TSPAN6 – Tetraspanin, Sus scrofa

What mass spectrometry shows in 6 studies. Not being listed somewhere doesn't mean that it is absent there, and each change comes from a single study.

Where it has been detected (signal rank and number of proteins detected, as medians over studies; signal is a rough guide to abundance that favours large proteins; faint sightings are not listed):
• granulosa cells  #1500 of 3100 (1 study)
• anterior pituitary cells  #2600 of 6400 (1 study)
• pancreas  #2800 of 6500 (2 studies, 1800 to 3800)
• lung  #4200 of 6100 (1 study)
• pancreatic ductal organoids  #5000 of 8300 (1 study)